Title: DBI (Acyl-CoA-binding protein), Macaca mulatta

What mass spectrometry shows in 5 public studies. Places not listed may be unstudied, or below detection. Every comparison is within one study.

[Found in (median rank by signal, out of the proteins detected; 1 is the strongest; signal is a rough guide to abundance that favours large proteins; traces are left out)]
skin of back — #160 of 5300 (1 study)
liver — #210 of 4900 (1 study)
kidney — #280 of 5900 (1 study)
duodenum — #360 of 5900 (1 study)
hypothalamus — #400 of 6100 (1 study)
thymus — #440 of 6800 (1 study)
facial skin — #330 of 3400 (1 study)
pancreas — #430 of 5300 (1 study)
carotid artery — #420 of 4500 (1 study)
thyroid gland — #440 of 5000 (1 study)
ileocecum — #500 of 5300 (1 study)
hippocampus — #550 of 5800 (1 study)
supramarginal gyrus — #620 of 6200 (1 study)
stomach — #650 of 6600 (1 study)
skeletal muscle — #380 of 2000 (1 study)
spleen — #690 of 6400 (1 study)
adrenal gland — #830 of 7100 (1 study)
lung — #790 of 6200 (1 study)
superior temporal gyrus — #810 of 6000 (1 study)
entorhinal cortex — #380 of 1300 (1 study)
aortic arch — #740 of 4800 (1 study)
fallopian tube — #850 of 6400 (1 study)
heart — #630 of 3300 (1 study)
frontal pole — #900 of 6000 (1 study)
primary visual cortex — #420 of 1200 (1 study)
uterus — #890 of 4800 (1 study)
femoral artery — #760 of 3500 (1 study)
femoral vein — #760 of 3300 (1 study)
seminal plasma — #560 of 1600 (1 study)
cecum — #1200 of 6500 (1 study)
dorsolateral prefrontal cortex — #490 of 1100 (1 study)
ovary — #1300 of 4400 (1 study)
pituitary gland — #2300 of 7200 (1 study)

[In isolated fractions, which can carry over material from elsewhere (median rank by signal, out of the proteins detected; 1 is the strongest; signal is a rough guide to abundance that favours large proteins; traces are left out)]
prefrontal cortex, heat-stable fraction — #28 of 1200 (1 study)

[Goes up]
gestation day 110 vs day 85 — albumin-depleted amniotic fluid from pregnant rhesus macaques — 1.6× (n=7)
gestation day 135 vs day 85 — albumin-depleted amniotic fluid from pregnant rhesus macaques — 1.5× (n=7)
elderly (23-27 years) vs juvenile (3 years) — ovary of female rhesus macaques — 2.8× (n=4)